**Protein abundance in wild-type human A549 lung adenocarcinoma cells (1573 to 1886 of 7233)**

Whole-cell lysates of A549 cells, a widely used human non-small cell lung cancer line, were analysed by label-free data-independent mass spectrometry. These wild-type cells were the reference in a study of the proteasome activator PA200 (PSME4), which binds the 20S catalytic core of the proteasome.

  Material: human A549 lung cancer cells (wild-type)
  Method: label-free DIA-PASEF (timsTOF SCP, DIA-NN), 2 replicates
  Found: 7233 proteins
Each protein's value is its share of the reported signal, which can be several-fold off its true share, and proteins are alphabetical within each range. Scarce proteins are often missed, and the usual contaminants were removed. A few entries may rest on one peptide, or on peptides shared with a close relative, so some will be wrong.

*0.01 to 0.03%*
  AAMP (Angio-associated migratory cell protein) [Q13685]
  ABCB7 (Iron-sulfur clusters transporter ABCB7, mitochondrial) [O75027]
  ABCC2 (ATP-binding cassette sub-family C member 2) [Q92887]
  ABCC5 (ATP-binding cassette sub-family C member 5) [O15440]
  ABHD12 (Lysophosphatidylserine lipase ABHD12) [Q8N2K0]
  ACAD9 (Complex I assembly factor ACAD9, mitochondrial) [Q9H845]
  ADA (Adenosine deaminase) [P00813]
  ADAM10 (Disintegrin and metalloproteinase domain-containing protein 10) [O14672]
  ADISSP (Adipose-secreted signaling protein) [Q9GZN8]
  AIMP1 (Aminoacyl tRNA synthase complex-interacting multifunctional protein 1) [Q12904]
  AIMP2 (Aminoacyl tRNA synthase complex-interacting multifunctional protein 2) [Q13155]
  AIP (AH receptor-interacting protein) [O00170]
  ALG1 (Chitobiosyldiphosphodolichol beta-mannosyltransferase) [Q9BT22]
  ANPEP (Aminopeptidase N) [P15144]
  AP2A1 (AP-2 complex subunit alpha-1) [O95782]
  ARFIP1 (Arfaptin-1) [P53367]
  ARPIN (Arpin) [Q7Z6K5]
  ATAD1 (Outer mitochondrial transmembrane helix translocase) [Q8NBU5]
  ATL2 (Atlastin-2) [Q8NHH9]
  ATP1B1 (Sodium/potassium-transporting ATPase subunit beta-1) [P05026]
  ATP5MK (ATP synthase F(0) complex subunit k, mitochondrial) [Q96IX5]
  ATP6V1C1 (V-type proton ATPase subunit C 1) [P21283]
  ATP6V1E1 (V-type proton ATPase subunit E 1) [P36543]
  BAG2 (BAG family molecular chaperone regulator 2) [O95816]
  BCAT2 (Branched-chain-amino-acid aminotransferase, mitochondrial) [O15382]
  BID (BH3-interacting domain death agonist) [P55957]
  BLOC1S1 (Biogenesis of lysosome-related organelles complex 1 subunit 1) [P78537]
  BMP2K (BMP-2-inducible protein kinase) [Q9NSY1]
  BPNT1 (3'(2'),5'-bisphosphate nucleotidase 1) [O95861]
  BPNT2 (Golgi-resident adenosine 3',5'-bisphosphate 3'-phosphatase) [Q9NX62]
  BRI3BP (BRI3-binding protein) [Q8WY22]
  BSG (Basigin) [P35613]
  BTF3 (Transcription factor BTF3) [P20290]
  BTF3L4 (Transcription factor BTF3 homolog 4) [Q96K17]
  C4A (Complement C4-A) [P0C0L4]
  C8orf33 (UPF0488 protein C8orf33) [Q9H7E9]
  CA8 (Carbonic anhydrase-related protein) [P35219]
  CARM1 (Histone-arginine methyltransferase CARM1) [Q86X55]
  CDC34 (Ubiquitin-conjugating enzyme E2 R1) [P49427]
  CDK11B (Cyclin-dependent kinase 11B) [P21127]
  CDK5 (Cyclin-dependent kinase 5) [Q00535]
  CDK9 (Cyclin-dependent kinase 9) [P50750]
  CDV3 (Protein CDV3 homolog) [Q9UKY7]
  CELSR1 (Cadherin EGF LAG seven-pass G-type receptor 1) [Q9NYQ6]
  CERS2 (Ceramide synthase 2) [Q96G23]
  CHDH (Choline dehydrogenase, mitochondrial) [Q8NE62]
  CHMP1B (Charged multivesicular body protein 1b) [Q7LBR1]
  CHORDC1 (Cysteine and histidine-rich domain-containing protein 1) [Q9UHD1]
  CLCN6 (H(+)/Cl(-) exchange transporter 6) [P51797]
  CLIP1 (CAP-Gly domain-containing linker protein 1) [P30622]
  CNOT1 (CCR4-NOT transcription complex subunit 1) [A5YKK6]
  COL9A3 (Collagen alpha-3(IX) chain) [Q14050]
  COPS4 (COP9 signalosome complex subunit 4) [Q9BT78]
  COX20 (Cytochrome c oxidase assembly protein COX20, mitochondrial) [Q5RI15]
  CPNE1 (Copine-1) [Q99829]
  CPS1 (Carbamoyl-phosphate synthase [ammonia], mitochondrial) [P31327]
  CPSF6 (Cleavage and polyadenylation specificity factor subunit 6) [Q16630]
  CSNK2B (Casein kinase II subunit beta) [P67870]
  CSTF2 (Cleavage stimulation factor subunit 2) [P33240]
  CSTF3 (Cleavage stimulation factor subunit 3) [Q12996]
  CUL9 (Cullin-9) [Q8IWT3]
  CYP2S1 (Cytochrome P450 2S1) [Q96SQ9]
  DAZAP1 (DAZ-associated protein 1) [Q96EP5]
  DBN1 (Drebrin) [Q16643]
  DBNL (Drebrin-like protein) [Q9UJU6]
  DCXR (L-xylulose reductase) [Q7Z4W1]
  DDAH1 (N(G),N(G)-dimethylarginine dimethylaminohydrolase 1) [O94760]
  DEK (Protein DEK) [P35659]
  DERL2 (Derlin-2) [Q9GZP9]
  DHCR7 (7-dehydrocholesterol reductase) [Q9UBM7]
  DHODH (Dihydroorotate dehydrogenase (quinone), mitochondrial) [Q02127]
  DHX36 (ATP-dependent DNA/RNA helicase DHX36) [Q9H2U1]
  DHX37 (Probable ATP-dependent RNA helicase DHX37) [Q8IY37]
  DHX8 (ATP-dependent RNA helicase DHX8) [Q14562]
  DNAJC3 (DnaJ homolog subfamily C member 3) [Q13217]
  DNAJC8 (DnaJ homolog subfamily C member 8) [O75937]
  DPAGT1 (UDP-N-acetylglucosamine--dolichyl-phosphate N-acetylglucosaminephosphotransferase) [Q9H3H5]
  DPCD (Protein DPCD) [Q9BVM2]
  DPP9 (Dipeptidyl peptidase 9) [Q86TI2]
  DRG1 (Developmentally-regulated GTP-binding protein 1) [Q9Y295]
  DYNLL1 (Dynein light chain 1, cytoplasmic) [P63167]
  EFL1 (Elongation factor-like GTPase 1) [Q7Z2Z2]
  EHBP1 (EH domain-binding protein 1) [Q8NDI1]
  EHD4 (EH domain-containing protein 4) [Q9H223]
  EIF2A (Eukaryotic translation initiation factor 2A) [Q9BY44]
  EIF2B4 (Translation initiation factor eIF2B subunit delta) [Q9UI10]
  ELAC2 (Zinc phosphodiesterase ELAC protein 2) [Q9BQ52]
  EMC7 (Endoplasmic reticulum membrane protein complex subunit 7) [Q9NPA0]
  EMC8 (ER membrane protein complex subunit 8) [O43402]
  ENAH (Protein enabled homolog) [Q8N8S7]
  ENO2 (Gamma-enolase) [P09104]
  ENOPH1 (Enolase-phosphatase E1) [Q9UHY7]
  EPB41L2 (Band 4.1-like protein 2) [O43491]
  ERLIN2 (Erlin-2) [O94905]
  EXOC6B (Exocyst complex component 6B) [Q9Y2D4]
  EXOSC8 (Exosome complex component RRP43) [Q96B26]
  FAF1 (FAS-associated factor 1) [Q9UNN5]
  FAM120A (Constitutive coactivator of PPAR-gamma-like protein 1) [Q9NZB2]
  FAM50A (Protein FAM50A) [Q14320]
  FAM98B (Protein FAM98B) [Q52LJ0]
  FERMT2 (Fermitin family homolog 2) [Q96AC1]
  FGF2 (Fibroblast growth factor 2) [P09038]
  FLII (Protein flightless-1 homolog) [Q13045]
  FLYWCH2 (FLYWCH family member 2) [Q96CP2]
  FOXK1 (Forkhead box protein K1) [P85037]
  FTL (Ferritin light chain) [P02792]
  FXR2 (RNA-binding protein FXR2) [P51116]
  GALNT2 (Polypeptide N-acetylgalactosaminyltransferase 2) [Q10471]
  GGCT (Gamma-glutamylcyclotransferase) [O75223]
  GGH (Gamma-glutamyl hydrolase) [Q92820]
  GIPC1 (PDZ domain-containing protein GIPC1) [O14908]
  GNA13 (Guanine nucleotide-binding protein subunit alpha-13) [Q14344]
  GOLGB1 (Golgin subfamily B member 1) [Q14789]
  GPAT3 (Glycerol-3-phosphate acyltransferase 3) [Q53EU6]
  GPD1L (Glycerol-3-phosphate dehydrogenase 1-like protein) [Q8N335]
  GRSF1 (G-rich sequence factor 1) [Q12849]
  GTF3C4 (General transcription factor 3C polypeptide 4) [Q9UKN8]
  H1-10 (Histone H1.10) [Q92522]
  H2AZ1 (Histone H2A.Z) [P0C0S5]
  HAX1 (HCLS1-associated protein X-1) [O00165]
  HDHD3 (Haloacid dehalogenase-like hydrolase domain-containing protein 3) [Q9BSH5]
  HEXB (Beta-hexosaminidase subunit beta) [P07686]
  HGS (Hepatocyte growth factor-regulated tyrosine kinase substrate) [O14964]
  HIP1 (Huntingtin-interacting protein 1) [O00291]
  HLA-B (HLA class I histocompatibility antigen, B alpha chain) [P01889]
  HMGB3 (High mobility group protein B3) [O15347]
  HNRNPUL2 (Heterogeneous nuclear ribonucleoprotein U-like protein 2) [Q1KMD3]
  HPGD (15-hydroxyprostaglandin dehydrogenase [NAD(+)]) [P15428]
  HS1BP3 (HCLS1-binding protein 3) [Q53T59]
  HS6ST2 (Heparan-sulfate 6-O-sulfotransferase 2) [Q96MM7]
  HSD17B12 (Very-long-chain 3-oxoacyl-CoA reductase) [Q53GQ0]
  HSDL1 (Inactive hydroxysteroid dehydrogenase-like protein 1) [Q3SXM5]
  HSPA2 (Heat shock-related 70 kDa protein 2) [P54652]
  IBA57 (Iron-sulfur cluster assembly factor IBA57, mitochondrial) [Q5T440]
  IDH3G (Isocitrate dehydrogenase [NAD] subunit gamma, mitochondrial) [P51553]
  IGF2BP3 (Insulin-like growth factor 2 mRNA-binding protein 3) [O00425]
  ILF2 (Interleukin enhancer-binding factor 2) [Q12905]
  ILKAP (Integrin-linked kinase-associated serine/threonine phosphatase 2C) [Q9H0C8]
  IQGAP2 (Ras GTPase-activating-like protein IQGAP2) [Q13576]
  IRGQ (Immunity-related GTPase family Q protein) [Q8WZA9]
  ISYNA1 (Inositol-3-phosphate synthase 1) [Q9NPH2]
  ITGAV (Integrin alpha-V) [P06756]
  JAGN1 (Protein jagunal homolog 1) [Q8N5M9]
  JAK1 (Tyrosine-protein kinase JAK1) [P23458]
  JMJD6 (Bifunctional arginine demethylase and lysyl-hydroxylase JMJD6) [Q6NYC1]
  JUP (Junction plakoglobin) [P14923]
  KANSL1 (KAT8 regulatory NSL complex subunit 1) [Q7Z3B3]
  KPNA2 (Importin subunit alpha-1) [P52292]
  LARP1B (La-related protein 1B) [Q659C4]
  LEMD2 (LEM domain-containing protein 2) [Q8NC56]
  LIN28A (Protein lin-28 homolog A) [Q9H9Z2]
  LIN7C (Protein lin-7 homolog C) [Q9NUP9]
  LMO7 (LIM domain only protein 7) [Q8WWI1]
  LNPK (Endoplasmic reticulum junction formation protein lunapark) [Q9C0E8]
  LRPAP1 (Alpha-2-macroglobulin receptor-associated protein) [P30533]
  LSM12 (Protein LSM12) [Q3MHD2]
  LSR (Lipolysis-stimulated lipoprotein receptor) [Q86X29]
  LYSMD2 (LysM and putative peptidoglycan-binding domain-containing protein 2) [Q8IV50]
  MACF1 (Microtubule-actin cross-linking factor 1, isoforms 1/2/3/4/5) [Q9UPN3]
  MAN2C1 (Alpha-mannosidase 2C1) [Q9NTJ4]
  MAP2K3 (Dual specificity mitogen-activated protein kinase kinase 3) [P46734]
  MAP2K4 (Dual specificity mitogen-activated protein kinase kinase 4) [P45985]
  MCM2 (DNA replication licensing factor MCM2) [P49736]
  MCM6 (DNA replication licensing factor MCM6) [Q14566]
  MCM7 (DNA replication licensing factor MCM7) [P33993]
  MILR1 (Allergin-1) [Q7Z6M3]
  MRPL15 (Large ribosomal subunit protein uL15m) [Q9P015]
  MRPL16 (Large ribosomal subunit protein uL16m) [Q9NX20]
  MRPL24 (Large ribosomal subunit protein uL24m) [Q96A35]
  MRPL38 (Large ribosomal subunit protein mL38) [Q96DV4]
  MRPL39 (Large ribosomal subunit protein mL39) [Q9NYK5]
  MRPL49 (Large ribosomal subunit protein mL49) [Q13405]
  MRPL54 (Large ribosomal subunit protein mL54) [Q6P161]
  MRPS23 (Small ribosomal subunit protein mS23) [Q9Y3D9]
  MTDH (Protein LYRIC) [Q86UE4]
  MTFP1 (Mitochondrial fission process protein 1) [Q9UDX5]
  MTHFS (5-formyltetrahydrofolate cyclo-ligase) [P49914]
  MTPN (Myotrophin) [P58546]
  MYH14 (Myosin-14) [Q7Z406]
  NAA16 (N-alpha-acetyltransferase 16, NatA auxiliary subunit) [Q6N069]
  NARS2 (Asparaginyl-tRNA synthetase) [Q96I59]
  NCKAP1 (Nck-associated protein 1) [Q9Y2A7]
  NDUFAF2 (NADH dehydrogenase [ubiquinone] 1 alpha subcomplex assembly factor 2) [Q8N183]
  NEDD8 (Ubiquitin-like protein NEDD8) [Q15843]
  NFS1 (Cysteine desulfurase) [Q9Y697]
  NHLRC2 (NHL repeat-containing protein 2) [Q8NBF2]
  NIT1 (Deaminated glutathione amidase) [Q86X76]
  NPEPL1 (Probable aminopeptidase NPEPL1) [Q8NDH3]
  NSD3 (Histone-lysine N-methyltransferase NSD3) [Q9BZ95]
  NT5E (5'-nucleotidase) [P21589]
  NUDCD1 (NudC domain-containing protein 1) [Q96RS6]
  NUDCD2 (NudC domain-containing protein 2) [Q8WVJ2]
  NUP93 (Nuclear pore complex protein Nup93) [Q8N1F7]
  OCIAD2 (OCIA domain-containing protein 2) [Q56VL3]
  OCLN (Occludin) [Q16625]
  ORMDL1 (ORM1-like protein 1) [Q9P0S3]
  PABPC4 (Polyadenylate-binding protein 4) [Q13310]
  PACS1 (Phosphofurin acidic cluster sorting protein 1) [Q6VY07]
  PACSIN3 (Protein kinase C and casein kinase substrate in neurons protein 3) [Q9UKS6]
  PAPSS2 (Bifunctional 3'-phosphoadenosine 5'-phosphosulfate synthase 2) [O95340]
  PARP1 (Poly [ADP-ribose] polymerase 1) [P09874]
  PBDC1 (Protein PBDC1) [Q9BVG4]
  PDE12 (2',5'-phosphodiesterase 12) [Q6L8Q7]
  PDLIM7 (PDZ and LIM domain protein 7) [Q9NR12]
  PEF1 (Peflin) [Q9UBV8]
  PEPD (Xaa-Pro dipeptidase) [P12955]
  PEX11B (Peroxisomal membrane protein 11B) [O96011]
  PFKM (ATP-dependent 6-phosphofructokinase, muscle type) [P08237]
  PIGT (GPI-anchor transamidase component PIGT) [Q969N2]
  PIP4K2C (Phosphatidylinositol 5-phosphate 4-kinase type-2 gamma) [Q8TBX8]
  PIPSL (Putative PIP5K1A and PSMD4-like protein) [A2A3N6]
  PLS1 (Plastin-1) [Q14651]
  POLR2B (DNA-directed RNA polymerase II subunit RPB2) [P30876]
  PPA2 (Inorganic pyrophosphatase 2, mitochondrial) [Q9H2U2]
  PPIH (Peptidyl-prolyl cis-trans isomerase H) [O43447]
  PPP3CA (Protein phosphatase 3 catalytic subunit alpha) [Q08209]
  PPP3CB (Serine/threonine-protein phosphatase 2B catalytic subunit beta isoform) [P16298]
  PPP4C (Serine/threonine-protein phosphatase 4 catalytic subunit) [P60510]
  PRKACA (cAMP-dependent protein kinase catalytic subunit alpha) [P17612]
  PRPF19 (Pre-mRNA-processing factor 19) [Q9UMS4]
  PRPF38B (Pre-mRNA-splicing factor 38B) [Q5VTL8]
  PRRC1 (Protein PRRC1) [Q96M27]
  PRRC2C (Protein PRRC2C) [Q9Y520]
  PTCD3 (Small ribosomal subunit protein mS39) [Q96EY7]
  PTER (N-acetyltaurine hydrolase) [Q96BW5]
  PTGR2 (Prostaglandin reductase 2) [Q8N8N7]
  PUS7 (Pseudouridylate synthase 7 homolog) [Q96PZ0]
  PYCARD (Apoptosis-associated speck-like protein containing a CARD) [Q9ULZ3]
  PYM1 (Partner of Y14 and mago) [Q9BRP8]
  RAB34 (Ras-related protein Rab-34) [Q9BZG1]
  RAC1 (Ras-related C3 botulinum toxin substrate 1) [P63000]
  RALB (Ras-related protein Ral-B) [P11234]
  RBBP7 (Histone-binding protein RBBP7) [Q16576]
  RBMX (RNA-binding motif protein, X chromosome) [P38159]
  RDH14 (Retinol dehydrogenase 14) [Q9HBH5]
  REXO2 (Oligoribonuclease, mitochondrial) [Q9Y3B8]
  RHOT2 (Mitochondrial Rho GTPase 2) [Q8IXI1]
  RIPOR2 (Rho family-interacting cell polarization regulator 2) [Q9Y4F9]
  RMDN1 (Regulator of microtubule dynamics protein 1) [Q96DB5]
  RO60 (RNA-binding protein RO60) [P10155]
  RPA2 (Replication protein A 32 kDa subunit) [P15927]
  RPL9 (Large ribosomal subunit protein uL6) [P32969]
  RPS26 (Small ribosomal subunit protein eS26) [P62854]
  RUSF1 (RUS family member 1) [Q96GQ5]
  SART3 (Spliceosome associated factor 3, U4/U6 recycling protein) [Q15020]
  SBK1 (Serine/threonine-protein kinase SBK1) [Q52WX2]
  SCAMP2 (Secretory carrier-associated membrane protein 2) [O15127]
  SCO2 (Protein SCO2 homolog, mitochondrial) [O43819]
  SEC11A (Signal peptidase complex catalytic subunit SEC11A) [P67812]
  SEC16A (Protein transport protein Sec16A) [O15027]
  SEC23B (Protein transport protein Sec23B) [Q15437]
  SEPHS1 (Selenide, water dikinase 1) [P49903]
  SEPTIN10 (Septin-10) [Q9P0V9]
  SF3A2 (Splicing factor 3A subunit 2) [Q15428]
  SF3A3 (Splicing factor 3A subunit 3) [Q12874]
  SH3PXD2A (SH3 and PX domain-containing protein 2A) [Q5TCZ1]
  SHC1 (SHC-transforming protein 1) [P29353]
  SHTN1 (Shootin-1) [A0MZ66]
  SLC25A13 (Electrogenic aspartate/glutamate antiporter SLC25A13, mitochondrial) [Q9UJS0]
  SLC4A2 (Anion exchange protein 2) [P04920]
  SLK (STE20-like serine/threonine-protein kinase) [Q9H2G2]
  SNRPA (U1 small nuclear ribonucleoprotein A) [P09012]
  SNRPD1 (Small nuclear ribonucleoprotein Sm D1) [P62314]
  SNRPN (Small nuclear ribonucleoprotein-associated protein N) [P63162]
  SPCS3 (Signal peptidase complex subunit 3) [P61009]
  SPRYD4 (SPRY domain-containing protein 4) [Q8WW59]
  SSRP1 (FACT complex subunit SSRP1) [Q08945]
  STAU1 (Double-stranded RNA-binding protein Staufen homolog 1) [O95793]
  STAU2 (Double-stranded RNA-binding protein Staufen homolog 2) [Q9NUL3]
  STRIP1 (Striatin-interacting protein 1) [Q5VSL9]
  STX7 (Syntaxin-7) [O15400]
  SUB1 (Activated RNA polymerase II transcriptional coactivator p15) [P53999]
  SUMO2 (Small ubiquitin-related modifier 2) [P61956]
  TACO1 (Translational activator of cytochrome c oxidase 1) [Q9BSH4]
  TARDBP (TAR DNA-binding protein 43) [Q13148]
  TBCA (Tubulin-specific chaperone A) [O75347]
  TIGAR (Fructose-2,6-bisphosphatase TIGAR) [Q9NQ88]
  TMEM14C (Transmembrane protein 14C) [Q9P0S9]
  TMEM245 (Transmembrane protein 245) [Q9H330]
  TMEM65 (Transmembrane protein 65) [Q6PI78]
  TNKS1BP1 (182 kDa tankyrase-1-binding protein) [Q9C0C2]
  TNPO2 (Transportin-2) [O14787]
  TNS2 (Tensin-2) [Q63HR2]
  TOMM34 (Mitochondrial import receptor subunit TOM34) [Q15785]
  TOR1AIP1 (Torsin-1A-interacting protein 1) [Q5JTV8]
  TP53RK (EKC/KEOPS complex subunit TP53RK) [Q96S44]
  TRIM16 (Tripartite motif-containing protein 16) [O95361]
  TRIM47 (E3 ubiquitin-protein ligase TRIM47) [Q96LD4]
  TRIP10 (Cdc42-interacting protein 4) [Q15642]
  TRIP13 (Pachytene checkpoint protein 2 homolog) [Q15645]
  TRMT112 (Multifunctional methyltransferase subunit TRM112-like protein) [Q9UI30]
  TSG101 (Tumor susceptibility gene 101 protein) [Q99816]
  TTC19 (Tetratricopeptide repeat protein 19, mitochondrial) [Q6DKK2]
  TVP23B (Golgi apparatus membrane protein TVP23 homolog B) [Q9NYZ1]
  TWF2 (Twinfilin-2) [Q6IBS0]
  TYMP (Thymidine phosphorylase) [P19971]
  U2AF1L5 (Splicing factor U2AF 35 kDa subunit-like protein) [P0DN76]
  UBAP2L (Ubiquitin-associated protein 2-like) [Q14157]
  UBE2O ((E3-independent) E2 ubiquitin-conjugating enzyme) [Q9C0C9]
  UBE2Z (Ubiquitin-conjugating enzyme E2 Z) [Q9H832]
  UBFD1 (Ubiquitin domain-containing protein UBFD1) [O14562]
  UBLCP1 (Ubiquitin-like domain-containing CTD phosphatase 1) [Q8WVY7]
  UFC1 (Ubiquitin-fold modifier-conjugating enzyme 1) [Q9Y3C8]
  UNC45A (Protein unc-45 homolog A) [Q9H3U1]
  UNC93B1 (Protein unc-93 homolog B1) [Q9H1C4]
  USP14 (Ubiquitin carboxyl-terminal hydrolase 14) [P54578]
  USP40 (Ubiquitin carboxyl-terminal hydrolase 40) [Q9NVE5]
  USP7 (Ubiquitin carboxyl-terminal hydrolase 7) [Q93009]
  USP9X (Ubiquitin carboxyl-terminal hydrolase 9X) [Q93008]
  VMP1 (Vacuole membrane protein 1) [Q96GC9]
  WASF1 (Actin-binding protein WASF1) [Q92558]
  WASHC4 (WASH complex subunit 4) [Q2M389]
  XRN2 (5'-3' exoribonuclease 2) [Q9H0D6]
  YIPF5 (Protein YIPF5) [Q969M3]